**NADH dehydrogenase [ubiquinone] flavoprotein 1 mitochondrial (CAMPLR22A2D_LOCUS2285) in Triticum aestivum**

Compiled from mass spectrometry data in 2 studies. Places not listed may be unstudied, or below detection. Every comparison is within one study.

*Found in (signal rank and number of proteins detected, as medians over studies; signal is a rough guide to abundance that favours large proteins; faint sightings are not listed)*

leaf  rank 800 of 4100 (1 study)
wheat flour  rank 1000 of 1900 (1 study)

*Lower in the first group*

leaves of hydroponically grown wheat seedlings (cultivar Leningradskaya 6); drought (20% PEG-6000, 8 days) vs control: 1.4-fold (n=3)